**MMP1148, Putative snRNP Sm-like protein in Methanococcus maripaludis**

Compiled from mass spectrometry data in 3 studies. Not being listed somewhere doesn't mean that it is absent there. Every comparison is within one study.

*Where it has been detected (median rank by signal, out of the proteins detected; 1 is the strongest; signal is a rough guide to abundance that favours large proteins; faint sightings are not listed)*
  cultured cells (Methanococcus maripaludis with Desulfovibrio vulgaris)  #460 of 3000 (1 study)
  cultured cells  #290 of 730 (3 studies, 260 to 300)

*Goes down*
  HR2 coculture sample 300 vs ancestral coculture, in syntrophic coculture of Methanococcus maripaludis and Desulfovibrio vulgaris: 1.7-fold (n=5)
  HR2 coculture sample 1000 vs ancestral coculture, in syntrophic coculture of Methanococcus maripaludis and Desulfovibrio vulgaris: 2.5-fold (n=5)